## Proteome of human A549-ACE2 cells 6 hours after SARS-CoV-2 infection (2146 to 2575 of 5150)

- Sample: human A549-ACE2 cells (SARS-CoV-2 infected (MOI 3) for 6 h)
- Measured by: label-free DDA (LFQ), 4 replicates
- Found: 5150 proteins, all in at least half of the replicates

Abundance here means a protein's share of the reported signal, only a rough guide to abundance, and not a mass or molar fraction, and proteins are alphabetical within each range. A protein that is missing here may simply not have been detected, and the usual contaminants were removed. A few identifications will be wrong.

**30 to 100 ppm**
- ADPRS, ADP-ribosylhydrolase ARH3 [Q9NX46]
- AGFG1, Arf-GAP domain and FG repeat-containing protein 1 [P52594]
- ANKLE2, Ankyrin repeat and LEM domain-containing protein 2 [Q86XL3]
- AP3M1, AP-3 complex subunit mu-1 [Q9Y2T2]
- ARFGAP1, ADP-ribosylation factor GTPase-activating protein 1 [Q8N6T3]
- ARGLU1, Arginine and glutamate-rich protein 1 [Q9NWB6]
- ARHGAP17, Rho GTPase-activating protein 17 [Q68EM7]
- ARID1A, AT-rich interactive domain-containing protein 1A [O14497]
- ARIH1, E3 ubiquitin-protein ligase ARIH1 [Q9Y4X5]
- ARPP19, cAMP-regulated phosphoprotein 19 [P56211]
- ATL2, Atlastin-2 [Q8NHH9]
- ATP5MF, ATP synthase F(0) complex subunit f, mitochondrial [P56134]
- ATP6V1D, V-type proton ATPase subunit D [Q9Y5K8]
- BTAF1, TATA-binding protein-associated factor 172 [O14981]
- C8orf33, UPF0488 protein C8orf33 [Q9H7E9]
- CADM1, Cell adhesion molecule 1 [Q9BY67]
- CAPN1, Calpain-1 catalytic subunit [P07384]
- CBFB, Core-binding factor subunit beta [Q13951]
- CBR3, Carbonyl reductase [NADPH] 3 [O75828]
- CCDC43, Coiled-coil domain-containing protein 43 [Q96MW1]
- CCDC86, Coiled-coil domain-containing protein 86 [Q9H6F5]
- CD59, CD59 glycoprotein [P13987]
- CD81, CD81 antigen [P60033]
- CDC34, Ubiquitin-conjugating enzyme E2 R1 [P49427]
- CDH2, Cadherin-2 [P19022]
- CHP1, Calcineurin B homologous protein 1 [Q99653]
- CKS1B, Cyclin-dependent kinases regulatory subunit 1 [P61024]
- CNIH4, Protein cornichon homolog 4 [Q9P003]
- COA3, Cytochrome c oxidase assembly factor 3 homolog, mitochondrial [Q9Y2R0]
- COA7, Cytochrome c oxidase assembly factor 7 [Q96BR5]
- COIL, Coilin [P38432]
- CPLX2, Complexin-2 [Q6PUV4]
- CPT2, Carnitine O-palmitoyltransferase 2, mitochondrial [P23786]
- CSRP2, Cysteine and glycine-rich protein 2 [Q16527]
- CTCF, Transcriptional repressor CTCF [P49711]
- DAG1, Dystroglycan 1 [Q14118]
- DCP1A, mRNA-decapping enzyme 1A [Q9NPI6]
- DDX10, Probable ATP-dependent RNA helicase DDX10 [Q13206]
- DHCR24, Delta(24)-sterol reductase [Q15392]
- DHX29, ATP-dependent RNA helicase DHX29 [Q7Z478]
- DHX37, Probable ATP-dependent RNA helicase DHX37 [Q8IY37]
- DRG2, Developmentally-regulated GTP-binding protein 2 [P55039]
- ECHDC1, Ethylmalonyl-CoA decarboxylase [Q9NTX5]
- EIF4A2, Eukaryotic initiation factor 4A-II [Q14240]
- EMC2, ER membrane protein complex subunit 2 [Q15006]
- ENO2, Gamma-enolase [P09104]
- EXOSC5, Exosome complex component RRP46 [Q9NQT4]
- EXOSC7, Exosome complex component RRP42 [Q15024]
- FANCD2, Fanconi anemia group D2 protein [Q9BXW9]
- FDXR, NADPH:adrenodoxin oxidoreductase, mitochondrial [P22570]
- FIP1L1, Pre-mRNA 3'-end-processing factor FIP1 [Q6UN15]
- GATAD2B, Transcriptional repressor p66-beta [Q8WXI9]
- GBE1, 1,4-alpha-glucan-branching enzyme [Q04446]
- GCLC, Glutamate--cysteine ligase catalytic subunit [P48506]
- GGH, Gamma-glutamyl hydrolase [Q92820]
- GINS2, DNA replication complex GINS protein PSF2 [Q9Y248]
- GNG5, Guanine nucleotide-binding protein G(I)/G(S)/G(O) subunit gamma-5 [P63218]
- GNS, N-acetylglucosamine-6-sulfatase [P15586]
- GOLIM4, Golgi integral membrane protein 4 [O00461]
- GYG1, Glycogenin-1 [P46976]
- HAX1, HCLS1-associated protein X-1 [O00165]
- HEBP1, Heme-binding protein 1 [Q9NRV9]
- HGH1, Protein HGH1 homolog [Q9BTY7]
- HSBP1, Heat shock factor-binding protein 1 [O75506]
- IGBP1, Immunoglobulin-binding protein 1 [P78318]
- IMPA1, Inositol monophosphatase 1 [P29218]
- IPO8, Importin-8 [O15397]
- IRGQ, Immunity-related GTPase family Q protein [Q8WZA9]
- KDM3B, Lysine-specific demethylase 3B [Q7LBC6]
- KIF23, Kinesin-like protein KIF23 [Q02241]
- KRT19, Keratin, type I cytoskeletal 19 [P08727]
- LANCL1, Glutathione S-transferase LANCL1 [O43813]
- LCLAT1, Lysocardiolipin acyltransferase 1 [Q6UWP7]
- LGMN, Legumain [Q99538]
- LIG3, DNA ligase 3 [P49916]
- LZTFL1, Leucine zipper transcription factor-like protein 1 [Q9NQ48]
- MAVS, Mitochondrial antiviral-signaling protein [Q7Z434]
- MEPCE, 7SK snRNA methylphosphate capping enzyme [Q7L2J0]
- MOB1A/MOB1B, MOB kinase activator 1A [Q9H8S9]
- MORF4L1, Mortality factor 4-like protein 1 [Q9UBU8]
- MRPL14, Large ribosomal subunit protein uL14m [Q6P1L8]
- MRPL28, Large ribosomal subunit protein bL28m [Q13084]
- MRPL38, Large ribosomal subunit protein mL38 [Q96DV4]
- MRPL43, Large ribosomal subunit protein mL43 [Q8N983]
- MRPL45, Large ribosomal subunit protein mL45 [Q9BRJ2]
- MRPS18B, Small ribosomal subunit protein mS40 [Q9Y676]
- MRPS26, Small ribosomal subunit protein mS26 [Q9BYN8]
- MRPS35, Small ribosomal subunit protein mS35 [P82673]
- MSI2, RNA-binding protein Musashi homolog 2 [Q96DH6]
- MXRA7, Matrix-remodeling-associated protein 7 [P84157]
- MYDGF, Myeloid-derived growth factor [Q969H8]
- NDUFAF4, NADH dehydrogenase [ubiquinone] 1 alpha subcomplex assembly factor 4 [Q9P032]
- NEFM, Neurofilament medium polypeptide [P07197]
- NEK9, Serine/threonine-protein kinase Nek9 [Q8TD19]
- NELFA, Negative elongation factor A [Q9H3P2]
- NOL7, U3 small nucleolar RNA-associated protein NOL7 [Q9UMY1]
- NOP9, Nucleolar protein 9 [Q86U38]
- NRAS, GTPase NRas [P01111]
- NUDCD1, NudC domain-containing protein 1 [Q96RS6]
- NUDT1, Oxidized purine nucleoside triphosphate hydrolase [P36639]
- NUDT15, Nucleotide triphosphate diphosphatase NUDT15 [Q9NV35]
- NUP58, Nucleoporin p58/p45 [Q9BVL2]
- OCIAD1, OCIA domain-containing protein 1 [Q9NX40]
- ORC2, Origin recognition complex subunit 2 [Q13416]
- OXA1L, Mitochondrial inner membrane protein OXA1L [Q15070]
- PAF1, RNA polymerase II-associated factor 1 homolog [Q8N7H5]
- PARN, Poly(A)-specific ribonuclease PARN [O95453]
- PBRM1, Protein polybromo-1 [Q86U86]
- PCM1, Pericentriolar material 1 protein [Q15154]
- PDHX, Pyruvate dehydrogenase protein X component, mitochondrial [O00330]
- PDLIM7, PDZ and LIM domain protein 7 [Q9NR12]
- PIH1D1, PIH1 domain-containing protein 1 [Q9NWS0]
- PITHD1, PITH domain-containing protein 1 [Q9GZP4]
- PITPNA, Phosphatidylinositol transfer protein alpha isoform [Q00169]
- POGZ, Pogo transposable element with ZNF domain [Q7Z3K3]
- POLR1B, DNA-directed RNA polymerase I subunit RPA2 [Q9H9Y6]
- POLR1D, DNA-directed RNA polymerases I and III subunit RPAC2 [P0DPB6]
- POLR2L, DNA-directed RNA polymerases I, II, and III subunit RPABC5 [P62875]
- PPM1F, Protein phosphatase 1F [P49593]
- PPP4C, Serine/threonine-protein phosphatase 4 catalytic subunit [P60510]
- PRCC, Proline-rich protein PRCC [Q92733]
- PRKACA, cAMP-dependent protein kinase catalytic subunit alpha [P17612]
- PRP4K, Serine/threonine-protein kinase PRP4 homolog [Q13523]
- PSMG1, Proteasome assembly chaperone 1 [O95456]
- PTGES2, Prostaglandin E synthase 2 [Q9H7Z7]
- RAB4A, Ras-related protein Rab-4A [P20338]
- RABGGTB, Geranylgeranyl transferase type-2 subunit beta [P53611]
- RBM27, RNA-binding protein 27 [Q9P2N5]
- RHEB, GTP-binding protein Rheb [Q15382]
- RIC8A, Chaperone Ric-8A [Q9NPQ8]
- RNASEH2A, Ribonuclease H2 subunit A [O75792]
- SACM1L, Phosphatidylinositol-3-phosphatase SAC1 [Q9NTJ5]
- SAFB2, Scaffold attachment factor B2 [Q14151]
- SCO2, Protein SCO2 homolog, mitochondrial [O43819]
- SEC24B, Protein transport protein Sec24B [O95487]
- SEC61B, Protein transport protein Sec61 subunit beta [P60468]
- SMARCB1, SWI/SNF-related matrix-associated actin-dependent regulator of chromatin subfamily B member 1 [Q12824]
- SNX12, Sorting nexin-12 [Q9UMY4]
- SNX9, Sorting nexin-9 [Q9Y5X1]
- SPC24, Kinetochore protein Spc24 [Q8NBT2]
- SRC, Proto-oncogene tyrosine-protein kinase Src [P12931]
- STRN, Striatin [O43815]
- STT3B, Dolichyl-diphosphooligosaccharide--protein glycosyltransferase subunit STT3B [Q8TCJ2]
- SURF4, Surfeit locus protein 4 [O15260]
- SYNJ2BP, Synaptojanin-2-binding protein [P57105]
- TACC3, Transforming acidic coiled-coil-containing protein 3 [Q9Y6A5]
- THOC1, THO complex subunit 1 [Q96FV9]
- TIGAR, Fructose-2,6-bisphosphatase TIGAR [Q9NQ88]
- TIMM8A, Mitochondrial import inner membrane translocase subunit Tim8 A [O60220]
- TMA16, Translation machinery-associated protein 16 [Q96EY4]
- TOMM6, Mitochondrial import receptor subunit TOM6 homolog [Q96B49]
- TOR1AIP2, Torsin-1A-interacting protein 2 [Q8NFQ8]
- TRIM33, E3 ubiquitin-protein ligase TRIM33 [Q9UPN9]
- TRIP6, Thyroid receptor-interacting protein 6 [Q15654]
- TRMT6, tRNA (adenine(58)-N(1))-methyltransferase non-catalytic subunit TRM6 [Q9UJA5]
- TXNDC9, Thioredoxin domain-containing protein 9 [O14530]
- UBL5, Ubiquitin-like protein 5 [Q9BZL1]
- UBXN7, UBX domain-containing protein 7 [O94888]
- USP19, Ubiquitin carboxyl-terminal hydrolase 19 [O94966]
- USP22, Ubiquitin carboxyl-terminal hydrolase 22 [Q9UPT9]
- UTP4, U3 small nucleolar RNA-associated protein 4 homolog [Q969X6]
- UTRN, Utrophin [P46939]
- VAMP3, Vesicle-associated membrane protein 3 [Q15836]
- VASP, Vasodilator-stimulated phosphoprotein [P50552]
- WDR26, WD repeat-containing protein 26 [Q9H7D7]
- WDR46, WD repeat-containing protein 46 [O15213]
- WRNIP1, ATPase WRNIP1 [Q96S55]
- XRCC1, DNA repair protein XRCC1 [P18887]
- ZNF512, Zinc finger protein 512 [Q96ME7]

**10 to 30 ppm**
- AAAS, Aladin [Q9NRG9]
- AAR2, Protein AAR2 homolog [Q9Y312]
- AARSD1, Alanyl-tRNA editing protein Aarsd1 [Q9BTE6]
- ABRAXAS2, BRISC complex subunit Abraxas 2 [Q15018]
- ACAA1, 3-ketoacyl-CoA thiolase, peroxisomal [P09110]
- ACOX1, Peroxisomal acyl-coenzyme A oxidase 1 [Q15067]
- ACTR10, Actin-related protein 10 [Q9NZ32]
- ALDH6A1, Methylmalonate-semialdehyde/malonate-semialdehyde dehydrogenase [acylating], mitochondrial [Q02252]
- AP3S1, AP-3 complex subunit sigma-1 [Q92572]
- ARF6, ADP-ribosylation factor 6 [P62330]
- ARL6IP5, PRA1 family protein 3 [O75915]
- ASH2L, Set1/Ash2 histone methyltransferase complex subunit ASH2 [Q9UBL3]
- ATP6V0D1, V-type proton ATPase subunit d 1 [P61421]
- ATP6V1F, V-type proton ATPase subunit F [Q16864]
- ATXN2, Ataxin-2 [Q99700]
- AUP1, Lipid droplet-regulating VLDL assembly factor AUP1 [Q9Y679]
- AURKB, Aurora kinase B [Q96GD4]
- BACC1, BPTF-associated chromatin complex component 1 [Q8IXM2]
- BAIAP2, BAR/IMD domain-containing adapter protein 2 [Q9UQB8]
- BAIAP2L1, BAR/IMD domain-containing adapter protein 2-like 1 [Q9UHR4]
- BCAT2, Branched-chain-amino-acid aminotransferase, mitochondrial [O15382]
- BCKDHA, 2-oxoisovalerate dehydrogenase subunit alpha, mitochondrial [P12694]
- BIRC6, Dual E2 ubiquitin-conjugating enzyme/E3 ubiquitin-protein ligase BIRC6 [Q9NR09]
- BRCC3, Lys-63-specific deubiquitinase BRCC36 [P46736]
- BUD31, Protein BUD31 homolog [P41223]
- CA8, Carbonic anhydrase-related protein [P35219]
- CAMK2D, Calcium/calmodulin-dependent protein kinase type II subunit delta [Q13557]
- CASP3, Caspase-3 [P42574]
- CASP8, Caspase-8 [Q14790]
- CAV1, Caveolin-1 [Q03135]
- CCDC137, Coiled-coil domain-containing protein 137 [Q6PK04]
- CCNA2, Cyclin-A2 [P20248]
- CCNB1, G2/mitotic-specific cyclin-B1 [P14635]
- CCNT1, Cyclin-T1 [O60563]
- CDC40, Pre-mRNA-processing factor 17 [O60508]
- CDK5RAP3, CDK5 regulatory subunit-associated protein 3 [Q96JB5]
- CDK6, Cyclin-dependent kinase 6 [Q00534]
- CEP43, Centrosomal protein 43 [O95684]
- CERS2, Ceramide synthase 2 [Q96G23]
- CETN2, Centrin-2 [P41208]
- CFAP20, Cilia- and flagella-associated protein 20 [Q9Y6A4]
- CFAP298, Cilia- and flagella-associated protein 298 [P57076]
- CFDP1, Craniofacial development protein 1 [Q9UEE9]
- CGGBP1, CGG triplet repeat-binding protein 1 [Q9UFW8]
- CHD1L, Chromodomain-helicase-DNA-binding protein 1-like [Q86WJ1]
- CHMP1A, Charged multivesicular body protein 1a [Q9HD42]
- CHMP2A, Charged multivesicular body protein 2a [O43633]
- CHMP2B, Charged multivesicular body protein 2b [Q9UQN3]
- CISD1, CDGSH iron-sulfur domain-containing protein 1 [Q9NZ45]
- CKAP2, Cytoskeleton-associated protein 2 [Q8WWK9]
- CLASP2, CLIP-associating protein 2 [O75122]
- CLEC16A, Protein CLEC16A [Q2KHT3]
- CLGN, Calmegin [O14967]
- CNOT2, CCR4-NOT transcription complex subunit 2 [Q9NZN8]
- CNOT3, CCR4-NOT transcription complex subunit 3 [O75175]
- COA6, Cytochrome c oxidase assembly factor 6 homolog [Q5JTJ3]
- COMMD2, COMM domain-containing protein 2 [Q86X83]
- COMMD3, COMM domain-containing protein 3 [Q9UBI1]
- COMMD4, COMM domain-containing protein 4 [Q9H0A8]
- COPS7A, COP9 signalosome complex subunit 7a [Q9UBW8]
- CORO1B, Coronin-1B [Q9BR76]
- CPVL, Probable serine carboxypeptidase CPVL [Q9H3G5]
- CRTAP, Cartilage-associated protein [O75718]
- CTH, Cystathionine gamma-lyase [P32929]
- CTPS2, CTP synthase 2 [Q9NRF8]
- CTSC, Dipeptidyl peptidase 1 [P53634]
- CTSL, Procathepsin L [P07711]
- CWC27, Spliceosome-associated protein CWC27 homolog [Q6UX04]
- CYB5R1, NADH-cytochrome b5 reductase 1 [Q9UHQ9]
- DCAF1, DDB1- and CUL4-associated factor 1 [Q9Y4B6]
- DCUN1D5, DCN1-like protein 5 [Q9BTE7]
- DECR1, 2,4-dienoyl-CoA reductase [(3E)-enoyl-CoA-producing], mitochondrial [Q16698]
- DHRS7, Dehydrogenase/reductase SDR family member 7 [Q9Y394]
- DHX8, ATP-dependent RNA helicase DHX8 [Q14562]
- DIAPH2, Protein diaphanous homolog 2 [O60879]
- DLG1, Disks large homolog 1 [Q12959]
- DLGAP5, Disks large-associated protein 5 [Q15398]
- DNAJC11, DnaJ homolog subfamily C member 11 [Q9NVH1]
- DOHH, Deoxyhypusine hydroxylase [Q9BU89]
- DRAP1, Dr1-associated corepressor [Q14919]
- DSC2, Desmocollin-2 [Q02487]
- DZIP3, E3 ubiquitin-protein ligase DZIP3 [Q86Y13]
- EGLN1, Egl nine homolog 1 [Q9GZT9]
- EIF1AD, Probable RNA-binding protein EIF1AD [Q8N9N8]
- EMC7, Endoplasmic reticulum membrane protein complex subunit 7 [Q9NPA0]
- EMC8, ER membrane protein complex subunit 8 [O43402]
- EXOSC2, Exosome complex component RRP4 [Q13868]
- FADD, FAS-associated death domain protein [Q13158]
- FAM114A2, Protein FAM114A2 [Q9NRY5]
- FAR1, Fatty acyl-CoA reductase 1 [Q8WVX9]
- FBXO22, F-box only protein 22 [Q8NEZ5]
- FECH, Ferrochelatase, mitochondrial [P22830]
- FN3KRP, Ketosamine-3-kinase [Q9HA64]
- FTH1, Ferritin heavy chain [P02794]
- GABPA, GA-binding protein alpha chain [Q06546]
- GADD45GIP1, Large ribosomal subunit protein mL64 [Q8TAE8]
- GCFC2, Intron Large complex component GCFC2 [P16383]
- GFUS, GDP-L-fucose synthase [Q13630]
- GINS1, DNA replication complex GINS protein PSF1 [Q14691]
- GMPPA, Mannose-1-phosphate guanylyltransferase regulatory subunit alpha [Q96IJ6]
- GNAI3, Guanine nucleotide-binding protein G(i) subunit alpha-3 [P08754]
- GNL1, Guanine nucleotide-binding protein-like 1 [P36915]
- GOPC, Golgi-associated PDZ and coiled-coil motif-containing protein [Q9HD26]
- GSK3A, Glycogen synthase kinase-3 alpha [P49840]
- GTF2B, Transcription initiation factor IIB [Q00403]
- GTF3C4, General transcription factor 3C polypeptide 4 [Q9UKN8]
- GTF3C5, General transcription factor 3C polypeptide 5 [Q9Y5Q8]
- H1-5, Histone H1.5 [P16401]
- HEXA, Beta-hexosaminidase subunit alpha [P06865]
- HIGD1A, HIG1 domain family member 1A, mitochondrial [Q9Y241]
- HOOK1, Protein Hook homolog 1 [Q9UJC3]
- HTT, Huntingtin [P42858]
- IFT25, Intraflagellar transport protein 25 homolog [Q9Y547]
- IGF2BP2, Insulin-like growth factor 2 mRNA-binding protein 2 [Q9Y6M1]
- IMUP, Immortalization up-regulated protein [Q9GZP8]
- INTS14, Integrator complex subunit 14 [Q96SY0]
- IRF2BP1, Interferon regulatory factor 2-binding protein 1 [Q8IU81]
- IVD, Isovaleryl-CoA dehydrogenase, mitochondrial [P26440]
- JPT1, Jupiter microtubule associated homolog 1 [Q9UK76]
- KNOP1, Lysine-rich nucleolar protein 1 [Q1ED39]
- LEO1, RNA polymerase-associated protein LEO1 [Q8WVC0]
- LIMA1, LIM domain and actin-binding protein 1 [Q9UHB6]
- LZIC, Protein LZIC [Q8WZA0]
- M6PR, Cation-dependent mannose-6-phosphate receptor [P20645]
- MAD1L1, Mitotic spindle assembly checkpoint protein MAD1 [Q9Y6D9]
- MAP2K6, Dual specificity mitogen-activated protein kinase kinase 6 [P52564]
- MAP7D3, MAP7 domain-containing protein 3 [Q8IWC1]
- METTL13, eEF1A lysine and N-terminal methyltransferase [Q8N6R0]
- MGME1, Mitochondrial genome maintenance exonuclease 1 [Q9BQP7]
- MMAB, Corrinoid adenosyltransferase MMAB [Q96EY8]
- MPG, DNA-3-methyladenine glycosylase [P29372]
- MRM3, rRNA methyltransferase 3, mitochondrial [Q9HC36]
- MRPL16, Large ribosomal subunit protein uL16m [Q9NX20]
- MRPL17, Large ribosomal subunit protein bL17m [Q9NRX2]
- MRPL3, Large ribosomal subunit protein uL3m [P09001]
- MRPL40, Large ribosomal subunit protein mL40 [Q9NQ50]
- MRPL9, Large ribosomal subunit protein bL9m [Q9BYD2]
- MRPS11, Small ribosomal subunit protein uS11m [P82912]
- MRPS16, Small ribosomal subunit protein bS16m [Q9Y3D3]
- MRPS5, Small ribosomal subunit protein uS5m [P82675]
- MRPS6, Small ribosomal subunit protein bS6m [P82932]
- MT-ND4, NADH-ubiquinone oxidoreductase chain 4 [P03905]
- MTA1, Metastasis-associated protein MTA1 [Q13330]
- MTCL1, Microtubule cross-linking factor 1 [Q9Y4B5]
- MTPAP, Poly(A) RNA polymerase, mitochondrial [Q9NVV4]
- NCOA5, Nuclear receptor coactivator 5 [Q9HCD5]
- NDUFA6, NADH dehydrogenase [ubiquinone] 1 alpha subcomplex subunit 6 [P56556]
- NDUFAF2, NADH dehydrogenase [ubiquinone] 1 alpha subcomplex assembly factor 2 [Q8N183]
- NDUFB11, NADH dehydrogenase [ubiquinone] 1 beta subcomplex subunit 11, mitochondrial [Q9NX14]
- NDUFB9, NADH dehydrogenase [ubiquinone] 1 beta subcomplex subunit 9 [Q9Y6M9]
- NDUFS8, NADH dehydrogenase [ubiquinone] iron-sulfur protein 8, mitochondrial [O00217]
- NDUFV3, NADH dehydrogenase [ubiquinone] flavoprotein 3, mitochondrial [P56181]
- NELFB, Negative elongation factor B [Q8WX92]
- NELFCD, Negative elongation factor C/D [Q8IXH7]
- NEMF, Ribosome quality control complex subunit NEMF [O60524]
- NOP10, H/ACA ribonucleoprotein complex subunit 3 [Q9NPE3]
- NPTN, Neuroplastin [Q9Y639]
- NQO2, Ribosyldihydronicotinamide dehydrogenase [quinone] [P16083]
- NT5C2, Cytosolic purine 5'-nucleotidase [P49902]
- NUBP1, Cytosolic Fe-S cluster assembly factor NUBP1 [P53384]
- NUBP2, Cytosolic Fe-S cluster assembly factor NUBP2 [Q9Y5Y2]
- NUDCD3, NudC domain-containing protein 3 [Q8IVD9]
- NUP188, Nucleoporin NUP188 [Q5SRE5]
- NUP37, Nucleoporin Nup37 [Q8NFH4]
- NXN, Nucleoredoxin [Q6DKJ4]
- OSTF1, Osteoclast-stimulating factor 1 [Q92882]
- PAIP2, Polyadenylate-binding protein-interacting protein 2 [Q9BPZ3]
- PC, Pyruvate carboxylase, mitochondrial [P11498]
- PCYT1A, Choline-phosphate cytidylyltransferase A [P49585]
- PDCD4, Programmed cell death protein 4 [Q53EL6]
- PEX14, Peroxisomal membrane protein PEX14 [O75381]
- PIP4K2C, Phosphatidylinositol 5-phosphate 4-kinase type-2 gamma [Q8TBX8]
- PLOD3, Multifunctional procollagen lysine hydroxylase and glycosyltransferase LH3 [O60568]
- POLA2, DNA polymerase alpha subunit B [Q14181]
- POLE, DNA polymerase epsilon catalytic subunit A [Q07864]
- POLR1E, DNA-directed RNA polymerase I subunit RPA49 [Q9GZS1]
- POLR1G, DNA-directed RNA polymerase I subunit RPA34 [O15446]
- POLR2G, DNA-directed RNA polymerase II subunit RPB7 [P62487]
- PPIG, Peptidyl-prolyl cis-trans isomerase G [Q13427]
- PPIL3, Peptidyl-prolyl cis-trans isomerase-like 3 [Q9H2H8]
- PPT1, Palmitoyl-protein thioesterase 1 [P50897]
- PPWD1, Peptidylprolyl isomerase domain and WD repeat-containing protein 1 [Q96BP3]
- PQBP1, Polyglutamine-binding protein 1 [O60828]
- PREB, Guanine nucleotide-exchange factor SEC12 [Q9HCU5]
- PRPF38A, Pre-mRNA-splicing factor 38A [Q8NAV1]
- PTBP3, Polypyrimidine tract-binding protein 3 [O95758]
- PYCR3, Pyrroline-5-carboxylate reductase 3 [Q53H96]
- QRICH1, Transcriptional regulator QRICH1 [Q2TAL8]
- RAB13, Ras-related protein Rab-13 [P51153]
- RAB5A, Ras-related protein Rab-5A [P20339]
- RAB5B, Ras-related protein Rab-5B [P61020]
- RABL6, Rab-like protein 6 [Q3YEC7]
- RACGAP1, Rac GTPase-activating protein 1 [Q9H0H5]
- RAI14, Ankycorbin [Q9P0K7]
- RBFOX2/RBFOX1, RNA binding protein fox-1 homolog 2 [O43251]
- RBM22, Pre-mRNA-splicing factor RBM22 [Q9NW64]
- RBM42, RNA-binding protein 42 [Q9BTD8]
- REPS1, RalBP1-associated Eps domain-containing protein 1 [Q96D71]
- RFC1, Replication factor C subunit 1 [P35251]
- RHOG, Rho-related GTP-binding protein RhoG [P84095]
- RIDA, 2-iminobutanoate/2-iminopropanoate deaminase [P52758]
- RNF181, E3 ubiquitin-protein ligase RNF181 [Q9P0P0]
- ROCK1, Rho-associated protein kinase 1 [Q13464]
- RPL22L1, Ribosomal protein eL22-like [Q6P5R6]
- RPP30, Ribonuclease P protein subunit p30 [P78346]
- RPRD2, Regulation of nuclear pre-mRNA domain-containing protein 2 [Q5VT52]
- RSF1, Remodeling and spacing factor 1 [Q96T23]
- SAP30BP, SAP30-binding protein [Q9UHR5]
- SAR1B, Small COPII coat GTPase SAR1B [Q9Y6B6]
- SCAF8, SR-related and CTD-associated factor 8 [Q9UPN6]
- SCAMP2, Secretory carrier-associated membrane protein 2 [O15127]
- SCARB1, Scavenger receptor class B member 1 [Q8WTV0]
- SCOC, Short coiled-coil protein [Q9UIL1]
- SEPTIN8, Septin-8 [Q92599]
- SERPINE1, Plasminogen activator inhibitor 1 [P05121]
- SETD3, Actin-histidine N-methyltransferase [Q86TU7]
- SETD7, Histone-lysine N-methyltransferase SETD7 [Q8WTS6]
- SKIC2, Superkiller complex protein 2 [Q15477]
- SLC12A2, Solute carrier family 12 member 2 [P55011]
- SLC2A1, Solute carrier family 2, facilitated glucose transporter member 1 [P11166]
- SMARCD1, SWI/SNF-related matrix-associated actin-dependent regulator of chromatin subfamily D member 1 [Q96GM5]
- SNAPIN, SNARE-associated protein Snapin [O95295]
- SPC25, Kinetochore protein Spc25 [Q9HBM1]
- SPCS1, Signal peptidase complex subunit 1 [Q9Y6A9]
- SPCS3, Signal peptidase complex subunit 3 [P61009]
- SREK1, Splicing regulatory glutamine/lysine-rich protein 1 [Q8WXA9]
- SRP19, Signal recognition particle 19 kDa protein [P09132]
- STRN3, Striatin-3 [Q13033]
- STX7, Syntaxin-7 [O15400]
- STXBP3, Syntaxin-binding protein 3 [O00186]
- SUGP2, SURP and G-patch domain-containing protein 2 [Q8IX01]
- SUMF2, Inactive C-alpha-formylglycine-generating enzyme 2 [Q8NBJ7]
- SURF6, Surfeit locus protein 6 [O75683]
- SWAP70, Switch-associated protein 70 [Q9UH65]
- SYPL1, Synaptophysin-like protein 1 [Q16563]
- TBC1D15, TBC1 domain family member 15 [Q8TC07]
- TBL1XR1, F-box-like/WD repeat-containing protein TBL1XR1 [Q9BZK7]
- TCF25, Ribosome quality control complex subunit TCF25 [Q9BQ70]
- THOC5, THO complex subunit 5 [Q13769]
- THUMPD3, tRNA (guanine(6)-N(2))-methyltransferase THUMP3 [Q9BV44]
- TIMM21, Mitochondrial import inner membrane translocase subunit Tim21 [Q9BVV7]
- TK1, Thymidine kinase, cytosolic [P04183]
- TMEM165, Putative divalent cation/proton antiporter TMEM165 [Q9HC07]
- TMEM205, Transmembrane protein 205 [Q6UW68]
- TPRKB, EKC/KEOPS complex subunit TPRKB [Q9Y3C4]
- TRAPPC3, Trafficking protein particle complex subunit 3 [O43617]
- TRMT1, tRNA (guanine(26)-N(2))-dimethyltransferase [Q9NXH9]
- TSG101, Tumor susceptibility gene 101 protein [Q99816]
- TSPAN3, Tetraspanin-3 [O60637]
- UBL4A, Ubiquitin-like protein 4A [P11441]
- URB2, Unhealthy ribosome biogenesis protein 2 homolog [Q14146]
- UTP3, Something about silencing protein 10 [Q9NQZ2]
- UTP6, U3 small nucleolar RNA-associated protein 6 homolog [Q9NYH9]
- VPS45, Vacuolar protein sorting-associated protein 45 [Q9NRW7]
- WASHC2A, WASH complex subunit 2A [Q641Q2]
- WNK1, Serine/threonine-protein kinase WNK1 [Q9H4A3]
- WRN, Bifunctional 3'-5' exonuclease/ATP-dependent helicase WRN [Q14191]
- ZC3H18, Zinc finger CCCH domain-containing protein 18 [Q86VM9]
- ZC3H4, Zinc finger CCCH domain-containing protein 4 [Q9UPT8]
- ZC3H6, Zinc finger CCCH domain-containing protein 6 [P61129]
- ZC3HAV1L, Zinc finger CCCH-type antiviral protein 1-like [Q96H79]